Title: Mesocricetus auratus Me2 (Malic enzyme)

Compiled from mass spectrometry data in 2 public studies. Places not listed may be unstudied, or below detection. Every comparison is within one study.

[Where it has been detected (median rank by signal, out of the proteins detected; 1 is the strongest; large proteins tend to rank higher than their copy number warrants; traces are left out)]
- BHK-21 cells [rank 560 of 7000 (1 study)]
- inferior colliculus [rank 930 of 5000 (1 study)]

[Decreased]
- hamster BHK-21 fibroblast cells; 4 °C cold exposure vs 37 °C: 1.3-fold (n=4)